== argS Arginine--tRNA ligase in Pseudomonas aeruginosa ==

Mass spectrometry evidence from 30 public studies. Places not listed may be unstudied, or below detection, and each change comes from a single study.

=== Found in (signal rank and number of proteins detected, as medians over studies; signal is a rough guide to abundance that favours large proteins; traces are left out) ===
  cultured cells (Pseudomonas aeruginosa with Pseudomonas phage WCHPA-P1): rank 150 of 3400 (1 study)
  cultured cells (Pseudomonas aeruginosa with Pseudomonas phage phiKZ): rank 190 of 3000 (2 studies, 170 to 220)
  cultured cells (Pseudomonas aeruginosa with Achromobacter xylosoxidans): rank 170 of 840 (1 study)
  cultured cells: rank 290 of 2400 (23 studies, middle half 230 to 340)
  intracellular in epithelial cells (Pseudomonas aeruginosa with Homo sapiens): rank 630 of 4200 (1 study)

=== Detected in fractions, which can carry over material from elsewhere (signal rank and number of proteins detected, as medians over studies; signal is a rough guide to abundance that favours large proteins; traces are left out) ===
  cultured cells, culture medium (Pseudomonas aeruginosa with Achromobacter xylosoxidans): rank 56 of 300 (1 study)
  cultured cells, cell surface: rank 100 of 930 (1 study)
  cultured cells, culture medium: rank 91 of 470 (2 studies, 55 to 130)
  cultured cells, soluble fraction: rank 250 of 2200 (1 study)
  cultured cells, membranes: rank 480 of 3600 (1 study)

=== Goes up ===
  oxaborole-resistant mutant 5 vs wild type, in Pseudomonas aeruginosa cultured in LB medium to early stationary phase: 1.5x (n=4)
  oxaborole-resistant mutant 10 vs wild type, in Pseudomonas aeruginosa cultured in LB medium to early stationary phase: 1.7x (n=4)
  oxaborole-resistant mutant 11 vs wild type, in Pseudomonas aeruginosa cultured in LB medium to early stationary phase: 1.6x (n=4)
  nutrient-replete growth vs 48 h nitrogen starvation, in Pseudomonas aeruginosa UCBPP-PA14 cells in MOPS minimal medium: 1.7x (n=4)

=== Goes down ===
  carbenicillin (4 h) vs untreated 4 h control, in Pseudomonas aeruginosa clinical isolate LESB58 grown in cation-adjusted Mueller-Hinton broth: 1.7x (n=4)

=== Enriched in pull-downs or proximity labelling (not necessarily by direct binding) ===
  heme probe IW02 vs DMSO, in probe-labelled, biotin-enriched proteins from Pseudomonas aeruginosa PAO1 cells: 2.3x (n=4)